# Protein abundance in human cerebral organoids across a synchronised circadian time course (rows 1–323 of 7772)

Human cerebral organoids are three-dimensional cultures grown from pluripotent stem cells that self-organise into tissue resembling the developing brain. Here the organoids had their circadian clocks synchronised with hydrocortisone, a glucocorticoid, and were then sampled every three hours over two days. The proteins were quantified with isobaric tags, and the time points are pooled to give an overall picture of what the organoids contain.

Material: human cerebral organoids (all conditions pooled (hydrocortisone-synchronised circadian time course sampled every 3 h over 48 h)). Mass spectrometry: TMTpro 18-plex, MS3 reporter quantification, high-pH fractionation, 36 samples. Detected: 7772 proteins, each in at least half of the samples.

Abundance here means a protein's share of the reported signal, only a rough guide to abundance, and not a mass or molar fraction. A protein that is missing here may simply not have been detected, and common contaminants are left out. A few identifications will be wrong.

• TUBA1B, Tubulin alpha-1B chain: 2.2%
• ACTB, Actin, cytoplasmic 1: 1.6%
• EEF1A1/EEF1A1P5, Elongation factor 1-alpha 1: 0.94%
• H4C1, Histone H4: 0.88%
• ENO1, Alpha-enolase: 0.8%
• H2AC4/H2AC6/H2AC25, Histone H2A type 1-B/E: 0.68%
• HSP90AB1, Heat shock protein HSP 90-beta: 0.65%
• GSTP1, Glutathione S-transferase P: 0.61%
• TUBB2B, Tubulin beta-2B chain: 0.61%
• HSPA8, Heat shock cognate 71 kDa protein: 0.6%
• HSPA5, Endoplasmic reticulum chaperone BiP: 0.6%
• H2AC14/H2AC12/H2AC7/…, Histone H2A type 1-J: 0.51%
• H3C15/H3C1/H3-4, Histone H3.2: 0.51%
• ALDOA, Fructose-bisphosphate aldolase A: 0.42%
• H2BC4/H2BC12/H2BC12L, Histone H2B type 1-C/E/F/G/I: 0.41%
• VIM, Vimentin: 0.4%
• PGK1, Phosphoglycerate kinase 1: 0.37%
• CFL1, Cofilin-1: 0.36%
• HSPA1B/HSPA1A, Heat shock 70 kDa protein 1B: 0.35%
• MDH2, Malate dehydrogenase, mitochondrial: 0.33%
• H2AX, Histone H2AX: 0.32%
• TUBB4B, Tubulin beta-4B chain: 0.3%
• RPS8, Small ribosomal subunit protein eS8: 0.3%
• PGAM1, Phosphoglycerate mutase 1: 0.3%
• GAPDH, Glyceraldehyde-3-phosphate dehydrogenase: 0.29%
• HSPD1, 60 kDa heat shock protein, mitochondrial: 0.29%
• RPLP2, Large ribosomal subunit protein P2: 0.28%
• DPYSL3, Dihydropyrimidinase-related protein 3: 0.28%
• HNRNPC, Heterogeneous nuclear ribonucleoproteins C1/C2: 0.27%
• SLC25A5, ADP/ATP translocase 2: 0.26%
• PFN1, Profilin-1: 0.25%
• CALR, Calreticulin: 0.24%
• TPI1, Triosephosphate isomerase: 0.24%
• ATP5F1A, ATP synthase F(1) complex subunit alpha, mitochondrial: 0.24%
• PKM, Pyruvate kinase PKM: 0.23%
• HSPE1, 10 kDa heat shock protein, mitochondrial: 0.22%
• FSCN1, Fascin: 0.22%
• ANXA5, Annexin A5: 0.22%
• EIF4A1, Eukaryotic initiation factor 4A-I: 0.21%
• HSP90B1, Endoplasmin: 0.21%
• CCT6A, T-complex protein 1 subunit zeta: 0.21%
• VDAC1, Non-selective voltage-gated ion channel VDAC1: 0.2%
• MACROH2A1, Core histone macro-H2A.1: 0.2%
• XRCC6, X-ray repair cross-complementing protein 6: 0.2%
• CLTC, Clathrin heavy chain 1: 0.19%
• TUBB, Tubulin beta chain: 0.19%
• H1-5, Histone H1.5: 0.19%
• CCT8, T-complex protein 1 subunit theta: 0.19%
• PGD, 6-phosphogluconate dehydrogenase, decarboxylating: 0.19%
• HSP90AA1, Heat shock protein HSP 90-alpha: 0.19%
• P4HB, Protein disulfide-isomerase: 0.19%
• H1-4, Histone H1.4: 0.18%
• HNRNPD, Heterogeneous nuclear ribonucleoprotein D0: 0.18%
• LAMB1, Laminin subunit beta-1: 0.18%
• PEBP1, Phosphatidylethanolamine-binding protein 1: 0.18%
• RPLP0/RPLP0P6, Large ribosomal subunit protein uL10: 0.18%
• SERPINH1, Serpin H1: 0.18%
• CCT7, T-complex protein 1 subunit eta: 0.17%
• TUBB3, Tubulin beta-3 chain: 0.17%
• HNRNPR, Heterogeneous nuclear ribonucleoprotein R: 0.17%
• ST13/ST13P5, Hsc70-interacting protein: 0.17%
• IGF2BP1, Insulin-like growth factor 2 mRNA-binding protein 1: 0.17%
• RPS2, Small ribosomal subunit protein uS5: 0.17%
• PRDX2, Peroxiredoxin-2: 0.17%
• CRMP1, Dihydropyrimidinase-related protein 1: 0.16%
• PHGDH, D-3-phosphoglycerate dehydrogenase: 0.16%
• MYH10, Myosin-10: 0.16%
• PRDX1, Peroxiredoxin-1: 0.16%
• ANXA6, Annexin A6: 0.16%
• PAFAH1B3, Platelet-activating factor acetylhydrolase IB subunit alpha1: 0.16%
• H2AZ2/H2AZ1, Histone H2A.V: 0.16%
• RPL13A, Large ribosomal subunit protein uL13: 0.16%
• DPYSL5, Dihydropyrimidinase-related protein 5: 0.16%
• UBA1, Ubiquitin-like modifier-activating enzyme 1: 0.16%
• DPYSL2, Dihydropyrimidinase-related protein 2: 0.15%
• EIF5A/EIF5AL1, Eukaryotic translation initiation factor 5A-1: 0.15%
• NPEPPS, Puromycin-sensitive aminopeptidase: 0.15%
• DPYSL4, Dihydropyrimidinase-related protein 4: 0.15%
• HK1, Hexokinase-1: 0.15%
• ENO2, Gamma-enolase: 0.15%
• PYGB, Glycogen phosphorylase, brain form: 0.15%
• HMGB1, High mobility group protein B1: 0.15%
• RPL7, Large ribosomal subunit protein uL30: 0.15%
• ERP29, Endoplasmic reticulum resident protein 29: 0.15%
• FABP7, Fatty acid-binding protein, brain: 0.15%
• EEF1G, Elongation factor 1-gamma: 0.14%
• CCT4, T-complex protein 1 subunit delta: 0.14%
• PDIA3, Protein disulfide-isomerase A3: 0.14%
• VDAC2, Non-selective voltage-gated ion channel VDAC2: 0.14%
• RAN, GTP-binding nuclear protein Ran: 0.14%
• CSTB, Cystatin-B: 0.14%
• SLC3A2, Amino acid transporter heavy chain SLC3A2: 0.14%
• YWHAG, 14-3-3 protein gamma: 0.14%
• PAFAH1B1, Platelet-activating factor acetylhydrolase IB subunit beta: 0.13%
• PABPC1/PABPC3, Polyadenylate-binding protein 1: 0.13%
• MSN, Moesin: 0.13%
• LMNB1, Lamin-B1: 0.13%
• ACTN4, Alpha-actinin-4: 0.13%
• WDR1, WD repeat-containing protein 1: 0.13%
• PHB2, Prohibitin-2: 0.13%
• EZR, Ezrin: 0.13%
• NPM1, Nucleophosmin: 0.13%
• RPN2, Dolichyl-diphosphooligosaccharide--protein glycosyltransferase subunit 2: 0.13%
• TCP1, T-complex protein 1 subunit alpha: 0.13%
• BASP1, Brain acid soluble protein 1: 0.13%
• CKAP4, Cytoskeleton-associated protein 4: 0.13%
• ATP5F1B, ATP synthase F(1) complex subunit beta, mitochondrial: 0.13%
• SEPTIN2, Septin-2: 0.13%
• CLIC1, Chloride intracellular channel protein 1: 0.12%
• RUVBL1, RuvB-like 1: 0.12%
• VDAC3, Non-selective voltage-gated ion channel VDAC3: 0.12%
• RPS14, Small ribosomal subunit protein uS11: 0.12%
• H1-10, Histone H1.10: 0.12%
• EEF1A2, Elongation factor 1-alpha 2: 0.12%
• BSG, Basigin: 0.12%
• RPL8, Large ribosomal subunit protein uL2: 0.12%
• LTA4H, Leukotriene A-4 hydrolase: 0.12%
• KIF5C, Kinesin heavy chain isoform 5C: 0.12%
• RPS3, Small ribosomal subunit protein uS3: 0.12%
• RPSA, Small ribosomal subunit protein uS2: 0.12%
• DARS1, Aspartate--tRNA ligase, cytoplasmic: 0.12%
• GANAB, Neutral alpha-glucosidase AB: 0.12%
• MACROH2A2, Core histone macro-H2A.2: 0.12%
• CTSD, Cathepsin D: 0.11%
• RHOA, Transforming protein RhoA: 0.11%
• GDI2, Rab GDP dissociation inhibitor beta: 0.11%
• PRDX3, Thioredoxin-dependent peroxide reductase, mitochondrial: 0.11%
• GNB1, Guanine nucleotide-binding protein G(I)/G(S)/G(T) subunit beta-1: 0.11%
• LDHB, L-lactate dehydrogenase B chain: 0.11%
• NCL, Nucleolin: 0.11%
• PAICS, Bifunctional phosphoribosylaminoimidazole carboxylase/phosphoribosylaminoimidazole succinocarboxamide synthetase: 0.11%
• EEF1D, Elongation factor 1-delta: 0.11%
• LAMA1, Laminin subunit alpha-1: 0.11%
• DCLK1, Serine/threonine-protein kinase DCLK1: 0.11%
• RPL17, Large ribosomal subunit protein uL22: 0.11%
• ATP2A2, Sarcoplasmic/endoplasmic reticulum calcium ATPase 2: 0.11%
• RAB6B, Ras-related protein Rab-6B: 0.11%
• MAPRE1, Microtubule-associated protein RP/EB family member 1: 0.11%
• ARF1/ARF3, ADP-ribosylation factor 1: 0.1%
• IDH1, Isocitrate dehydrogenase [NADP] cytoplasmic: 0.1%
• GPI, Glucose-6-phosphate isomerase: 0.1%
• SEPTIN11, Septin-11: 0.1%
• CLU, Clusterin: 0.1%
• FLNA, Filamin-A: 0.1%
• RPS3A, Small ribosomal subunit protein eS1: 0.1%
• NCAM1, Neural cell adhesion molecule 1: 0.1%
• RDX, Radixin: 0.1%
• TAGLN3, Transgelin-3: 0.1%
• DCTN2, Dynactin subunit 2: 0.1%
• CAPZA2, F-actin-capping protein subunit alpha-2: 0.1%
• CKB, Creatine kinase B-type: 0.1%
• HADHB, Trifunctional enzyme subunit beta, mitochondrial: 0.1%
• PRKAR2A, cAMP-dependent protein kinase type II-alpha regulatory subunit: 0.099%
• UCHL1, Ubiquitin carboxyl-terminal hydrolase isozyme L1: 0.099%
• ADH5, Alcohol dehydrogenase class-3: 0.099%
• PCYOX1, Prenylcysteine oxidase 1: 0.099%
• STIP1, Stress-induced-phosphoprotein 1: 0.098%
• HSPA9, Stress-70 protein, mitochondrial: 0.098%
• FKBP4, Peptidyl-prolyl cis-trans isomerase FKBP4: 0.098%
• ATP5PO, ATP synthase peripheral stalk subunit OSCP, mitochondrial: 0.098%
• DDAH2, Putative hydrolase DDAH2: 0.097%
• PDIA4, Protein disulfide-isomerase A4: 0.097%
• RPN1, Dolichyl-diphosphooligosaccharide--protein glycosyltransferase subunit 1: 0.096%
• TUBA1A/TUBA3D/TUBA3C, Tubulin alpha-1A chain: 0.096%
• PRDX5, Peroxiredoxin-5, mitochondrial: 0.096%
• HSPA4, Heat shock 70 kDa protein 4: 0.096%
• LDHA, L-lactate dehydrogenase A chain: 0.096%
• DDX17, Probable ATP-dependent RNA helicase DDX17: 0.095%
• CCT2, T-complex protein 1 subunit beta: 0.095%
• HNRNPU, Heterogeneous nuclear ribonucleoprotein U: 0.095%
• PPIB, Peptidyl-prolyl cis-trans isomerase B: 0.095%
• NME2/NME2P1, Nucleoside diphosphate kinase B: 0.095%
• ATP1A3, Sodium/potassium-transporting ATPase subunit alpha-3: 0.094%
• PSMD1, 26S proteasome non-ATPase regulatory subunit 1: 0.094%
• ACLY, ATP-citrate synthase: 0.094%
• PAK2, Serine/threonine-protein kinase PAK 2: 0.093%
• HP1BP3, Heterochromatin protein 1-binding protein 3: 0.093%
• PCBP1, Poly(rC)-binding protein 1: 0.093%
• XRCC5, X-ray repair cross-complementing protein 5: 0.093%
• SOD1, Superoxide dismutase [Cu-Zn]: 0.093%
• PFKL, ATP-dependent 6-phosphofructokinase, liver type: 0.092%
• SARS1, Serine--tRNA ligase, cytoplasmic: 0.091%
• RTN4, Reticulon-4: 0.091%
• TKT, Transketolase: 0.091%
• HNRNPA0, Heterogeneous nuclear ribonucleoprotein A0: 0.09%
• RPL10A, Large ribosomal subunit protein uL1: 0.09%
• GNAI2, Guanine nucleotide-binding protein G(i) subunit alpha-2: 0.09%
• RPL12, Large ribosomal subunit protein uL11: 0.089%
• GLOD4, Glyoxalase domain-containing protein 4: 0.089%
• YWHAE, 14-3-3 protein epsilon: 0.089%
• PCMT1, Protein-L-isoaspartate(D-aspartate) O-methyltransferase: 0.088%
• TALDO1, Transaldolase: 0.087%
• HNRNPH1, Heterogeneous nuclear ribonucleoprotein H: 0.087%
• RPL7A, Large ribosomal subunit protein eL8: 0.087%
• RPS27A, Ubiquitin-ribosomal protein eS31 fusion protein: 0.087%
• DDB1, DNA damage-binding protein 1: 0.087%
• NNT, NAD(P) transhydrogenase, mitochondrial: 0.086%
• IPO5, Importin-5: 0.086%
• SNCA, Alpha-synuclein: 0.086%
• VCP, Transitional endoplasmic reticulum ATPase: 0.085%
• MDH1, Malate dehydrogenase, cytoplasmic: 0.085%
• SEPTIN7, Septin-7: 0.085%
• AP2B1, AP-2 complex subunit beta: 0.084%
• PFKM, ATP-dependent 6-phosphofructokinase, muscle type: 0.084%
• PSAT1, Phosphoserine aminotransferase: 0.084%
• BANF1, Barrier-to-autointegration factor: 0.083%
• RPL18A, Large ribosomal subunit protein eL20: 0.083%
• PSMC6, 26S proteasome regulatory subunit 10B: 0.083%
• KTN1, Kinectin: 0.083%
• PFKP, ATP-dependent 6-phosphofructokinase, platelet type: 0.083%
• RPS26/RPS26P11, Small ribosomal subunit protein eS26: 0.082%
• CACYBP, Calcyclin-binding protein: 0.082%
• IMPDH2, Inosine-5'-monophosphate dehydrogenase 2: 0.081%
• ANXA2/ANXA2P2, Annexin A2: 0.081%
• NUTF2, Nuclear transport factor 2: 0.081%
• TPPP3, Tubulin polymerization-promoting protein family member 3: 0.08%
• AP2A1, AP-2 complex subunit alpha-1: 0.08%
• XPO1, Exportin-1: 0.079%
• UBE2N, Ubiquitin-conjugating enzyme E2 N: 0.079%
• EEF2, Elongation factor 2: 0.079%
• YARS1, Tyrosine--tRNA ligase, cytoplasmic: 0.079%
• ATP5F1C, ATP synthase F(1) complex subunit gamma, mitochondrial: 0.079%
• PSMD2, 26S proteasome non-ATPase regulatory subunit 2: 0.079%
• OTUB1, Ubiquitin thioesterase OTUB1: 0.079%
• RPS16, Small ribosomal subunit protein uS9: 0.079%
• FBL, rRNA 2'-O-methyltransferase fibrillarin: 0.079%
• HTRA1, Serine protease HTRA1: 0.079%
• RPL9, Large ribosomal subunit protein uL6: 0.078%
• COPB2, Coatomer subunit beta': 0.078%
• RPL3, Large ribosomal subunit protein uL3: 0.078%
• HDGF, Hepatoma-derived growth factor: 0.078%
• YWHAZ, 14-3-3 protein zeta/delta: 0.077%
• ALDH9A1, 4-trimethylaminobutyraldehyde dehydrogenase: 0.076%
• SRSF1, Serine/arginine-rich splicing factor 1: 0.076%
• ATP2B4, Plasma membrane calcium-transporting ATPase 4: 0.076%
• AARS1, Alanine--tRNA ligase, cytoplasmic: 0.076%
• SRP72, Signal recognition particle subunit SRP72: 0.076%
• ACOT7, Cytosolic acyl coenzyme A thioester hydrolase: 0.076%
• ACO1, Cytoplasmic aconitate hydratase: 0.075%
• ALDOC, Fructose-bisphosphate aldolase C: 0.075%
• DDX3X/DDX3Y, ATP-dependent RNA helicase DDX3X: 0.075%
• PDIA6, Protein disulfide-isomerase A6: 0.075%
• NAP1L4, Nucleosome assembly protein 1-like 4: 0.075%
• CAND1, Cullin-associated NEDD8-dissociated protein 1: 0.075%
• RAB11B/RAB11A, Ras-related protein Rab-11B: 0.075%
• MAP1LC3A, Microtubule-associated protein 1 light chain 3 alpha: 0.075%
• ACTR2, Actin-related protein 2: 0.074%
• CCT3, T-complex protein 1 subunit gamma: 0.073%
• KLC2, Kinesin light chain 2: 0.073%
• CA2, Carbonic anhydrase 2: 0.073%
• CANX, Calnexin: 0.073%
• ESD, S-formylglutathione hydrolase: 0.073%
• DDX39B, Spliceosome RNA helicase DDX39B: 0.073%
• P4HA1, Prolyl 4-hydroxylase subunit alpha-1: 0.072%
• HNRNPL, Heterogeneous nuclear ribonucleoprotein L: 0.072%
• DDX6, Probable ATP-dependent RNA helicase DDX6: 0.072%
• DHX15, ATP-dependent RNA helicase DHX15: 0.072%
• PARK7, Parkinson disease protein 7: 0.072%
• SPTBN1, Spectrin beta chain, non-erythrocytic 1: 0.072%
• RPS11, Small ribosomal subunit protein uS17: 0.072%
• PPIA, Peptidyl-prolyl cis-trans isomerase A: 0.072%
• RTCB, RNA-splicing ligase RtcB homolog: 0.072%
• MATR3, Matrin-3: 0.072%
• RPS24, Small ribosomal subunit protein eS24: 0.072%
• UGGT1, UDP-glucose:glycoprotein glucosyltransferase 1: 0.071%
• RPL5, Large ribosomal subunit protein uL18: 0.071%
• RTRAF, RNA transcription, translation and transport factor protein: 0.071%
• NAPA, Alpha-soluble NSF attachment protein: 0.07%
• ALDH7A1, Alpha-aminoadipic semialdehyde dehydrogenase: 0.07%
• GDI1, Rab GDP dissociation inhibitor alpha: 0.07%
• RPS15A, Small ribosomal subunit protein uS8: 0.07%
• IQGAP1, Ras GTPase-activating-like protein IQGAP1: 0.07%
• SLC25A3, Solute carrier family 25 member 3: 0.07%
• DYNC1H1, Cytoplasmic dynein 1 heavy chain 1: 0.069%
• TOP1, DNA topoisomerase 1: 0.069%
• CASK, Peripheral plasma membrane protein CASK: 0.069%
• TLN1, Talin-1: 0.068%
• IMMT, MICOS complex subunit MIC60: 0.068%
• RAC1/RAC2, Ras-related C3 botulinum toxin substrate 1: 0.068%
• ACO2, Aconitate hydratase, mitochondrial: 0.068%
• AKR1B1, Aldo-keto reductase family 1 member B1: 0.068%
• RPL29, Large ribosomal subunit protein eL29: 0.068%
• ADD2, Beta-adducin: 0.068%
• PHB1, Prohibitin 1: 0.068%
• PFN2, Profilin-2: 0.067%
• MCTS1, Malignant T-cell-amplified sequence 1: 0.067%
• CCT5, T-complex protein 1 subunit epsilon: 0.067%
• STRAP, Serine-threonine kinase receptor-associated protein: 0.067%
• RAB5A, Ras-related protein Rab-5A: 0.067%
• SPTAN1, Spectrin alpha chain, non-erythrocytic 1: 0.067%
• LMNB2, Lamin-B2: 0.067%
• RAB18, Ras-related protein Rab-18: 0.067%
• AHCYL1, S-adenosylhomocysteine hydrolase-like protein 1: 0.066%
• HSPH1, Heat shock protein 105 kDa: 0.066%
• ALDH2, Aldehyde dehydrogenase, mitochondrial: 0.066%
• NOP56, Nucleolar protein 56: 0.066%
• SYNCRIP, Heterogeneous nuclear ribonucleoprotein Q: 0.066%
• PDCD6IP, Programmed cell death 6-interacting protein: 0.066%
• UBA2, SUMO-activating enzyme subunit 2: 0.065%
• GNPDA1, Glucosamine-6-phosphate deaminase 1: 0.065%
• HADHA, Trifunctional enzyme subunit alpha, mitochondrial: 0.065%
• COPB1, Coatomer subunit beta: 0.065%
• TRIM28, Transcription intermediary factor 1-beta: 0.065%
• FKBP3, Peptidyl-prolyl cis-trans isomerase FKBP3: 0.065%
• STXBP1, Syntaxin-binding protein 1: 0.065%
• FLNB, Filamin-B: 0.065%
• GLUD1, Glutamate dehydrogenase 1, mitochondrial: 0.065%
• RAB14, Ras-related protein Rab-14: 0.065%
• FABP5, Fatty acid-binding protein 5: 0.065%
• CNDP2, Cytosolic non-specific dipeptidase: 0.064%
• ACTN1, Alpha-actinin-1: 0.064%
• TXNRD1, Thioredoxin reductase 1, cytoplasmic: 0.064%
• RALY, RNA-binding protein Raly: 0.064%
• TPT1, Translationally-controlled tumor protein: 0.064%
• GOT2, Aspartate aminotransferase, mitochondrial: 0.064%
• EIF2S3/EIF2S3B, Eukaryotic translation initiation factor 2 subunit 3: 0.064%
• RAB1A, Ras-related protein Rab-1A: 0.064%
• DBN1, Drebrin: 0.064%
• UQCRC2, Cytochrome b-c1 complex subunit 2, mitochondrial: 0.063%
• EIF4A2, Eukaryotic initiation factor 4A-II: 0.063%
• PSMA6, Proteasome subunit alpha type-6: 0.063%
• ACTR3, Actin-related protein 3: 0.063%
• ILF2, Interleukin enhancer-binding factor 2: 0.063%

The most abundant proteins are cytoskeletal (tubulins, actin, vimentin), glycolytic enzymes, chaperones and histones, which is typical of proliferating and differentiating cultured tissue. Neurodevelopmental proteins such as tubulin beta-2B, fascin and dihydropyrimidinase-related protein 3 rank high, in keeping with the immature neural character of the organoids.